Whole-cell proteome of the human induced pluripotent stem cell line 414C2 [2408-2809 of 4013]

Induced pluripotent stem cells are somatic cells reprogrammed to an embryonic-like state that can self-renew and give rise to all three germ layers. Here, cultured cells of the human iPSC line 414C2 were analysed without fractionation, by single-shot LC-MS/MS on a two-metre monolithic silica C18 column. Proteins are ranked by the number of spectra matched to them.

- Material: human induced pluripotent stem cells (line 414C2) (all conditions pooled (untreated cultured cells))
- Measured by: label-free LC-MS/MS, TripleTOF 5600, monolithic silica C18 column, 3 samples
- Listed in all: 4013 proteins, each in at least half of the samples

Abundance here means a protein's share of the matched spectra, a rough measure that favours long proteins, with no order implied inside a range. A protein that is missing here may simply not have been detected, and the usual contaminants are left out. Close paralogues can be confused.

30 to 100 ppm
- ABHD11 – sn-1-specific diacylglycerol lipase ABHD11
- ABRACL – Costars family protein ABRACL
- ACAD9 – Complex I assembly factor ACAD9, mitochondrial
- ACSS3 – Acyl-CoA synthetase short-chain family member 3, mitochondrial
- ADA – Adenosine deaminase
- ADAM10 – Disintegrin and metalloproteinase domain-containing protein 10
- ADPGK – ADP-dependent glucokinase
- AIF1L – Allograft inflammatory factor 1-like
- AKAP1 – A-kinase anchor protein 1, mitochondrial
- ALG6 – Dolichyl pyrophosphate Man9GlcNAc2 alpha-1,3-glucosyltransferase
- ANAPC4 – Anaphase-promoting complex subunit 4
- ANAPC5 – Anaphase-promoting complex subunit 5
- ANO10 – Anoctamin-10
- AP1S2 – AP-1 complex subunit sigma-2
- APIP – Methylthioribulose-1-phosphate dehydratase
- APLP2 – Amyloid beta precursor like protein 2
- APOBEC3C – DNA dC->dU-editing enzyme APOBEC-3C
- APP – Amyloid-beta precursor protein
- APPL1 – DCC-interacting protein 13-alpha
- ARAP1 – Arf-GAP with Rho-GAP domain, ANK repeat and PH domain-containing protein 1
- ARF6 – ADP-ribosylation factor 6
- ARFGAP1 – ADP-ribosylation factor GTPase-activating protein 1
- ARHGEF1 – Rho guanine nucleotide exchange factor 1
- ARHGEF40 – Rho guanine nucleotide exchange factor 40
- ARL6IP5 – PRA1 family protein 3
- ARMC10 – Armadillo repeat-containing protein 10
- AS3MT – Arsenite methyltransferase
- ASCC2 – Activating signal cointegrator 1 complex subunit 2
- ASL – Argininosuccinate lyase
- ASPSCR1 – Tether containing UBX domain for GLUT4
- ATG3 – Ubiquitin-like-conjugating enzyme ATG3
- ATG4B – Cysteine protease ATG4B
- ATM – Serine-protein kinase ATM
- ATOX1 – Copper transport protein ATOX1
- ATP6AP1 – V-type proton ATPase subunit S1
- ATP6V1E1 – V-type proton ATPase subunit E 1
- ATP6V1F – V-type proton ATPase subunit F
- ATPAF1 – ATP synthase mitochondrial F1 complex assembly factor 1
- BABAM2 – BRISC and BRCA1-A complex member 2
- BAG5 – BAG family molecular chaperone regulator 5
- BDH2 – Dehydrogenase/reductase SDR family member 6
- BRD7 – Bromodomain-containing protein 7
- C11orf54 – Ester hydrolase C11orf54
- C12orf57 – Protein C10
- CALB1 – Calbindin
- CAMK2D – Calcium/calmodulin-dependent protein kinase type II subunit delta
- CAND2 – Cullin-associated NEDD8-dissociated protein 2
- CD59 – CD59 glycoprotein
- CDC16 – Cell division cycle protein 16 homolog
- CDC27 – Cell division cycle protein 27 homolog
- CDC42BPB – Serine/threonine-protein kinase MRCK beta
- CDCA2 – Cell division cycle-associated protein 2
- CDKN2AIP – CDKN2A-interacting protein
- CENPH – Centromere protein H
- CGGBP1 – CGG triplet repeat-binding protein 1
- CHD8 – Chromodomain-helicase-DNA-binding protein 8
- CHMP4A – Charged multivesicular body protein 4a
- CHMP5 – Charged multivesicular body protein 5
- CHMP7 – Charged multivesicular body protein 7
- CHTOP – Chromatin target of PRMT1 protein
- CIAO2B – Cytosolic iron-sulfur assembly component 2B
- CLPB – Mitochondrial disaggregase
- CMPK1 – UMP-CMP kinase
- CMTR1 – Cap-specific mRNA (nucleoside-2'-O-)-methyltransferase 1
- CNOT10 – CCR4-NOT transcription complex subunit 10
- CNOT3 – CCR4-NOT transcription complex subunit 3
- COASY – Bifunctional coenzyme A synthase
- COL1A1 – Collagen alpha-1(I) chain
- COL6A1 – Collagen alpha-1(VI) chain
- COX6C – Cytochrome c oxidase subunit 6C
- CPOX – Oxygen-dependent coproporphyrinogen-III oxidase, mitochondrial
- CSNK1A1 – Casein kinase I isoform alpha
- CSRP1 – Cysteine and glycine-rich protein 1
- CTSZ – Cathepsin Z
- CWC15 – Spliceosome-associated protein CWC15 homolog
- CWC27 – Spliceosome-associated protein CWC27 homolog
- CWF19L1 – CWF19-like protein 1
- CYB5R2 – NADH-cytochrome b5 reductase 2
- DCAKD – Dephospho-CoA kinase domain-containing protein
- DCLK1 – Serine/threonine-protein kinase DCLK1
- DCTPP1 – dCTP pyrophosphatase 1
- DDI2 – Protein DDI1 homolog 2
- DERL1 – Derlin-1
- DHFR – Dihydrofolate reductase
- DHPS – Deoxyhypusine synthase
- DHRS7 – Dehydrogenase/reductase SDR family member 7
- DHX16 – Pre-mRNA-splicing factor ATP-dependent RNA helicase DHX16
- DHX38 – Pre-mRNA-splicing factor ATP-dependent RNA helicase PRP16
- DHX8 – ATP-dependent RNA helicase DHX8
- DICER1 – Endoribonuclease Dicer
- DLG3 – Disks large homolog 3
- DLGAP4 – Disks large-associated protein 4
- DNAJC17 – DnaJ homolog subfamily C member 17
- DNAJC19 – Mitochondrial import inner membrane translocase subunit TIM14
- DRAP1 – Dr1-associated corepressor
- DSCC1 – Sister chromatid cohesion protein DCC1
- DST – Dystonin
- DTD1 – D-aminoacyl-tRNA deacylase 1
- DYNLT1 – Dynein light chain Tctex-type 1
- EARS2 – Nondiscriminating glutamyl-tRNA synthetase EARS2, mitochondrial
- EBP – 3-beta-hydroxysteroid-Delta(8),Delta(7)-isomerase
- EED – Polycomb protein EED
- EIF1AD – Probable RNA-binding protein EIF1AD
- EIF2B4 – Translation initiation factor eIF2B subunit delta
- EIF2B5 – Translation initiation factor eIF2B subunit epsilon
- ELP3 – Elongator complex protein 3
- ELP4 – Elongator complex protein 4
- EMC7 – Endoplasmic reticulum membrane protein complex subunit 7
- EPHX2 – Bifunctional epoxide hydrolase 2
- ERC1 – ELKS/Rab6-interacting/CAST family member 1
- ESYT2 – Extended synaptotagmin-2
- EXOC2 – Exocyst complex component 2
- EXOSC1 – Exosome complex component CSL4
- FABP3 – Fatty acid-binding protein, heart
- FAM136A – Protein FAM136A
- FBXO2 – F-box only protein 2
- FNTA – Protein farnesyltransferase/geranylgeranyltransferase type-1 subunit alpha
- FOCAD – Focadhesin
- FZD7 – Frizzled-7
- GALK1 – Galactokinase
- GALNT1 – Polypeptide N-acetylgalactosaminyltransferase 1
- GBE1 – 1,4-alpha-glucan-branching enzyme
- GCSH – Glycine cleavage system H protein, mitochondrial
- GEMIN2 – Gem-associated protein 2
- GFPT2 – Glutamine--fructose-6-phosphate aminotransferase [isomerizing] 2
- GFUS – GDP-L-fucose synthase
- GGA1 – ADP-ribosylation factor-binding protein GGA1
- GINS2 – DNA replication complex GINS protein PSF2
- GOLT1B – Vesicle transport protein GOT1B
- GOSR2 – Golgi SNAP receptor complex member 2
- GRN – Progranulin
- GSK3A – Glycogen synthase kinase-3 alpha
- H1-0 – Histone H1.0
- HGS – Hepatocyte growth factor-regulated tyrosine kinase substrate
- HIKESHI – Protein Hikeshi
- HLA-A – HLA class I histocompatibility antigen, A alpha chain
- HLA-C – HLA class I histocompatibility antigen, C alpha chain
- HLTF – Helicase-like transcription factor
- HMMR – Hyaluronan mediated motility receptor
- HSDL2 – Hydroxysteroid dehydrogenase-like protein 2
- HYPK – Huntingtin-interacting protein K
- IDH3A – Isocitrate dehydrogenase [NAD] subunit alpha, mitochondrial
- IMP4 – U3 small nucleolar ribonucleoprotein protein IMP4
- INTS4 – Integrator complex subunit 4
- IPO8 – Importin-8
- IRF3 – Interferon regulatory factor 3
- ITPK1 – Inositol-tetrakisphosphate 1-kinase
- IVNS1ABP – Influenza virus NS1A-binding protein
- JARID2 – Protein Jumonji
- KCMF1 – E3 ubiquitin-protein ligase KCMF1
- KIFC1 – Kinesin-like protein KIFC1
- LACTB2 – Endoribonuclease LACTB2
- LAMTOR3 – Ragulator complex protein LAMTOR3
- LARP4B – La-related protein 4B
- LCMT1 – Leucine carboxyl methyltransferase 1
- LDAH – Lipid droplet-associated hydrolase
- LEO1 – RNA polymerase-associated protein LEO1
- LHPP – Phospholysine phosphohistidine inorganic pyrophosphate phosphatase
- LLGL2 – LLGL scribble cell polarity complex component 2
- LRWD1 – Leucine-rich repeat and WD repeat-containing protein 1
- LTN1 – E3 ubiquitin-protein ligase listerin
- LTV1 – Protein LTV1 homolog
- LYPLAL1 – Lysophospholipase-like protein 1
- MACROH2A2 – Core histone macro-H2A.2
- MAD2L2 – Mitotic spindle assembly checkpoint protein MAD2B
- MANBA – Beta-mannosidase
- MAP1LC3B2 – Microtubule-associated protein 1 light chain 3 beta 2
- MAP2K4 – Dual specificity mitogen-activated protein kinase kinase 4
- MAPK3 – Mitogen-activated protein kinase 3
- MASTL – Serine/threonine-protein kinase greatwall
- MBOAT7 – Membrane-bound acylglycerophosphatidylinositol O-acyltransferase MBOAT7
- MCRIP1 – Mapk-regulated corepressor-interacting protein 1
- MCU – Calcium uniporter protein, mitochondrial
- MECP2 – Methyl-CpG-binding protein 2
- MED23 – Mediator of RNA polymerase II transcription subunit 23
- MGME1 – Mitochondrial genome maintenance exonuclease 1
- MGMT – Methylated-DNA--protein-cysteine methyltransferase
- MICU2 – Calcium uptake protein 2, mitochondrial
- MINPP1 – Multiple inositol polyphosphate phosphatase 1
- MLLT11 – Protein AF1q
- MMAB – Corrinoid adenosyltransferase MMAB
- MMUT – Methylmalonyl-CoA mutase, mitochondrial
- MRPL11 – Large ribosomal subunit protein uL11m
- MRPL14 – Large ribosomal subunit protein uL14m
- MRPL23 – Large ribosomal subunit protein uL23m
- MRPL38 – Large ribosomal subunit protein mL38
- MRPL45 – Large ribosomal subunit protein mL45
- MRPL47 – Large ribosomal subunit protein uL29m
- MRPL50 – Large ribosomal subunit protein mL50
- MRPL58 – Large ribosomal subunit protein mL62
- MRPS25 – Small ribosomal subunit protein mS25
- MRPS34 – Small ribosomal subunit protein mS34
- MRPS35 – Small ribosomal subunit protein mS35
- MRPS7 – Small ribosomal subunit protein uS7m
- MRPS9 – Small ribosomal subunit protein uS9m
- MTOR – Serine/threonine-protein kinase mTOR
- MYDGF – Myeloid-derived growth factor
- MYO1C – Unconventional myosin-Ic
- NAF1 – H/ACA ribonucleoprotein complex non-core subunit NAF1
- NAGLU – Alpha-N-acetylglucosaminidase
- NAPG – Gamma-soluble NSF attachment protein
- NCAPG2 – Condensin-2 complex subunit G2
- NCK2 – Cytoplasmic protein NCK2
- NDC1 – Nucleoporin NDC1
- NDUFA12 – NADH dehydrogenase [ubiquinone] 1 alpha subcomplex subunit 12
- NDUFA13 – NADH dehydrogenase [ubiquinone] 1 alpha subcomplex subunit 13
- NDUFA6 – NADH dehydrogenase [ubiquinone] 1 alpha subcomplex subunit 6
- NDUFAF4 – NADH dehydrogenase [ubiquinone] 1 alpha subcomplex assembly factor 4
- NDUFB4 – NADH dehydrogenase [ubiquinone] 1 beta subcomplex subunit 4
- NDUFB5 – NADH dehydrogenase [ubiquinone] 1 beta subcomplex subunit 5, mitochondrial
- NDUFS4 – NADH dehydrogenase [ubiquinone] iron-sulfur protein 4, mitochondrial
- NDUFS5 – NADH dehydrogenase [ubiquinone] iron-sulfur protein 5
- NDUFS6 – NADH dehydrogenase [ubiquinone] iron-sulfur protein 6, mitochondrial
- NDUFS7 – NADH dehydrogenase [ubiquinone] iron-sulfur protein 7, mitochondrial
- NDUFV2 – NADH dehydrogenase [ubiquinone] flavoprotein 2, mitochondrial
- NEK9 – Serine/threonine-protein kinase Nek9
- NELFE – Negative elongation factor E
- NFU1 – NFU1 iron-sulfur cluster scaffold homolog, mitochondrial
- NFYB – Nuclear transcription factor Y subunit beta
- NIPSNAP2 – Protein NipSnap homolog 2
- NLGN4X – Neuroligin-4, X-linked
- NOB1 – RNA-binding protein NOB1
- NOL7 – U3 small nucleolar RNA-associated protein NOL7
- NOP16 – Nucleolar protein 16
- NOVA2 – RNA-binding protein Nova-2
- NSA2 – Ribosome biogenesis protein NSA2 homolog
- NTHL1 – Endonuclease III-like protein 1
- NTMT1 – N-terminal Xaa-Pro-Lys N-methyltransferase 1
- NUBP1 – Cytosolic Fe-S cluster assembly factor NUBP1
- NUCB2 – Nucleobindin-2
- NUDCD2 – NudC domain-containing protein 2
- NUDCD3 – NudC domain-containing protein 3
- NUDT10 – Diphosphoinositol polyphosphate phosphohydrolase 3-alpha
- NUDT16 – U8 snoRNA-decapping enzyme
- NUFIP2 – FMR1-interacting protein NUFIP2
- OCLN – Occludin
- P3H1 – Prolyl 3-hydroxylase 1
- P3H3 – Prolyl 3-hydroxylase 3
- PACSIN2 – Protein kinase C and casein kinase substrate in neurons protein 2
- PAK1IP1 – p21-activated protein kinase-interacting protein 1
- PAXBP1 – PAX3- and PAX7-binding protein 1
- PCDH1 – Protocadherin-1
- PCM1 – Pericentriolar material 1 protein
- PCYT1B – Choline-phosphate cytidylyltransferase B
- PDLIM7 – PDZ and LIM domain protein 7
- PEF1 – Peflin
- PEX19 – Peroxisomal biogenesis factor 19
- PFDN4 – Prefoldin subunit 4
- PHAX – Phosphorylated adapter RNA export protein
- PIAS1 – E3 SUMO-protein ligase PIAS1
- PIGS – GPI-anchor transamidase component PIGS
- PIGU – GPI-anchor transamidase component PIGU
- PIK3C3 – Phosphatidylinositol 3-kinase catalytic subunit type 3
- PIK3R4 – Phosphoinositide 3-kinase regulatory subunit 4
- PIN4 – Peptidyl-prolyl cis-trans isomerase NIMA-interacting 4
- PITHD1 – PITH domain-containing protein 1
- PITPNA – Phosphatidylinositol transfer protein alpha isoform
- PITRM1 – Presequence protease, mitochondrial
- PMEL – Melanocyte protein PMEL
- PML – Protein PML
- POLB – DNA polymerase beta
- POLR1B – DNA-directed RNA polymerase I subunit RPA2
- POLR1G – DNA-directed RNA polymerase I subunit RPA34
- POLR2I – DNA-directed RNA polymerase II subunit RPB9
- PPCS – Phosphopantothenate--cysteine ligase
- PPIE – Peptidyl-prolyl cis-trans isomerase E
- PPIL1 – Peptidyl-prolyl cis-trans isomerase-like 1
- PPP1R10 – Serine/threonine-protein phosphatase 1 regulatory subunit 10
- PPP3R1 – Calcineurin subunit B type 1
- PQBP1 – Polyglutamine-binding protein 1
- PRKAR1A – cAMP-dependent protein kinase type I-alpha regulatory subunit
- PRKCD – Protein kinase C delta type
- PRRC2A – Protein PRRC2A
- PSMD9 – 26S proteasome non-ATPase regulatory subunit 9
- PTPN12 – Tyrosine-protein phosphatase non-receptor type 12
- PTPN2 – Tyrosine-protein phosphatase non-receptor type 2
- PTPRZ1 – Receptor-type tyrosine-protein phosphatase zeta
- PTRHD1 – Putative peptidyl-tRNA hydrolase PTRHD1
- PWWP2A – PWWP domain-containing protein 2A
- PXN – Paxillin
- PYGL – Glycogen phosphorylase, liver form
- QPCTL – Glutaminyl-peptide cyclotransferase-like protein
- QTRT2 – Queuine tRNA-ribosyltransferase accessory subunit 2
- RAB5A – Ras-related protein Rab-5A
- RAB8A – Ras-related protein Rab-8A
- RABGAP1 – Rab GTPase-activating protein 1
- RABL6 – Rab-like protein 6
- RANBP9 – Ran-binding protein 9
- RAP2B – Ras-related protein Rap-2b
- RARS2 – Probable arginine--tRNA ligase, mitochondrial
- RBM5 – RNA-binding protein 5
- RBM6 – RNA-binding protein 6
- RBMXL1 – RNA binding motif protein, X-linked-like-1
- RBX1 – E3 ubiquitin-protein ligase RBX1
- RCOR1 – REST corepressor 1
- REEP5 – Receptor expression-enhancing protein 5
- RHOC – Rho-related GTP-binding protein RhoC
- RIOX1 – Ribosomal oxygenase 1
- RNASET2 – Ribonuclease T2
- RNF213 – E3 ubiquitin-protein ligase RNF213
- ROMO1 – Reactive oxygen species modulator 1
- RPE – Ribulose-phosphate 3-epimerase
- RRM2B – Ribonucleoside-diphosphate reductase subunit M2 B
- RRP1 – Ribosomal RNA processing protein 1 homolog A
- RTCA – RNA 3'-terminal phosphate cyclase
- SAP130 – Histone deacetylase complex subunit SAP130
- SAP30BP – SAP30-binding protein
- SBDS – Ribosome maturation protein SBDS
- SCAMP1 – Secretory carrier-associated membrane protein 1
- SCAMP3 – Secretory carrier-associated membrane protein 3
- SCARB2 – Lysosome membrane protein 2
- SCD – Stearoyl-CoA desaturase
- SCO1 – Protein SCO1 homolog, mitochondrial
- SCPEP1 – Retinoid-inducible serine carboxypeptidase
- SCYL2 – SCY1-like protein 2
- SEC16A – Protein transport protein Sec16A
- SEC24B – Protein transport protein Sec24B
- SEC61A2 – Protein transport protein Sec61 subunit alpha isoform 2
- SELENBP1 – Methanethiol oxidase
- SELENOF – Selenoprotein F
- SENP3 – Sentrin-specific protease 3
- SETDB1 – Histone-lysine N-methyltransferase SETDB1
- SFSWAP – Splicing factor, suppressor of white-apricot homolog
- SH3BP1 – SH3 domain-binding protein 1
- SHROOM2 – Protein Shroom2
- SINHCAF – SIN3-HDAC complex-associated factor
- SKA3 – Spindle and kinetochore-associated protein 3
- SLC25A22 – Mitochondrial glutamate carrier 1
- SLC44A2 – Choline transporter-like protein 2
- SLC7A3 – Cationic amino acid transporter 3
- SMAP – Small acidic protein
- SMARCC2 – SWI/SNF complex subunit SMARCC2
- SMARCD2 – SWI/SNF-related matrix-associated actin-dependent regulator of chromatin subfamily D member 2
- SMG1 – Serine/threonine-protein kinase SMG1
- SMPDL3B – Acid sphingomyelinase-like phosphodiesterase 3b
- SNAPIN – SNARE-associated protein Snapin
- SNX1 – Sorting nexin-1
- SNX27 – Sorting nexin-27
- SNX9 – Sorting nexin-9
- SORT1 – Sortilin
- SPARC – SPARC
- SRBD1 – S1 RNA-binding domain-containing protein 1
- SRP19 – Signal recognition particle 19 kDa protein
- SRPK2 – SRSF protein kinase 2
- STAT5B – Signal transducer and activator of transcription 5B
- STK24 – Serine/threonine-protein kinase 24
- STXBP3 – Syntaxin-binding protein 3
- SUCLG1 – Succinate--CoA ligase [ADP/GDP-forming] subunit alpha, mitochondrial
- SUCLG2 – Succinate--CoA ligase [GDP-forming] subunit beta, mitochondrial
- SUPV3L1 – ATP-dependent RNA helicase SUPV3L1, mitochondrial
- SYF2 – Pre-mRNA-splicing factor SYF2
- SYT6 – Synaptotagmin-6
- TARS2 – Threonine--tRNA ligase, mitochondrial
- TATDN1 – Deoxyribonuclease TATDN1
- TBC1D13 – TBC1 domain family member 13
- TBCC – Tubulin-specific chaperone C
- TBL2 – Transducin beta-like protein 2
- THOC5 – THO complex subunit 5
- THOC7 – THO complex subunit 7
- TIGAR – Fructose-2,6-bisphosphatase TIGAR
- TIMM23 – Mitochondrial import inner membrane translocase subunit Tim23
- TIPRL – TIP41-like protein
- TMCO1 – Calcium load-activated calcium channel
- TMEM126A – Transmembrane protein 126A
- TMEM209 – Transmembrane protein 209
- TOM1 – Target of Myb1 membrane trafficking protein
- TOR1A – Torsin-1A
- TOX4 – TOX high mobility group box family member 4
- TPM2 – Tropomyosin beta chain
- TPMT – Thiopurine S-methyltransferase
- TRAPPC3 – Trafficking protein particle complex subunit 3
- TRAPPC4 – Trafficking protein particle complex subunit 4
- TRAPPC5 – Trafficking protein particle complex subunit 5
- TRIM25 – E3 ubiquitin/ISG15 ligase TRIM25
- TRIM4 – E3 ubiquitin-protein ligase TRIM4
- TRIP10 – Cdc42-interacting protein 4
- TTC1 – Tetratricopeptide repeat protein 1
- TTC27 – Tetratricopeptide repeat protein 27
- TTC4 – Tetratricopeptide repeat protein 4
- TUBGCP2 – Gamma-tubulin complex component 2
- TXN2 – Thioredoxin, mitochondrial
- UBA5 – Ubiquitin-like modifier-activating enzyme 5
- UBAP2 – Ubiquitin-associated protein 2
- UBE2E3 – Ubiquitin-conjugating enzyme E2 E3
- UBE2R2 – Ubiquitin-conjugating enzyme E2 R2
- UBE2S – Ubiquitin-conjugating enzyme E2 S
- UBQLN2 – Ubiquilin-2
- UCHL3 – Ubiquitin carboxyl-terminal hydrolase isozyme L3
- UPF3B – Regulator of nonsense transcripts 3B
- USP8 – Ubiquitin carboxyl-terminal hydrolase 8
- UTP11 – Probable U3 small nucleolar RNA-associated protein 11
- VKORC1L1 – Vitamin K epoxide reductase complex subunit 1-like protein 1
- VPS16 – Vacuolar protein sorting-associated protein 16 homolog
- VPS18 – Vacuolar protein sorting-associated protein 18 homolog
- VPS33A – Vacuolar protein sorting-associated protein 33A
- VPS33B – Vacuolar protein sorting-associated protein 33B
- WASL – Actin nucleation-promoting factor WASL
- YKT6 – Synaptobrevin homolog YKT6
- YY1 – Transcriptional repressor protein YY1
- ZC3H7B – Zinc finger CCCH domain-containing protein 7B
- ZFPL1 – Zinc finger protein-like 1
- ZWILCH – Protein zwilch homolog